GM3 d40:1

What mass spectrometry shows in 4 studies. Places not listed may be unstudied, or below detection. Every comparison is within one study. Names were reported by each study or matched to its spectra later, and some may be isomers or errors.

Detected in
HEK293 cells (Homo sapiens) | 1 study
RCC4 cells (Homo sapiens) | 1 study
heart (Mus musculus) | 1 study
brain (Mus musculus) | 1 study